== Staphylococcus aureus SAOUHSC_02875 D-lactate dehydrogenase ==

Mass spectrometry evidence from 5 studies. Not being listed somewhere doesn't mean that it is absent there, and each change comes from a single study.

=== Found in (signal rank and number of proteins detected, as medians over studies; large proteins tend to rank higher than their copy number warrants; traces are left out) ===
• cultured cells [#870 of 1500 (4 studies, 700 to 990)]

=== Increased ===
• 3.13 µM I16 vs DMSO, stationary phase — Staphylococcus aureus NCTC 8325 cultures in stationary growth phase — 1.6x (n=3)

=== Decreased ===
• monensin-resistant mutant 1 vs susceptible parent strain — Staphylococcus aureus USA300 JE2 strains grown in Mueller-Hinton broth — 1.3x (n=2)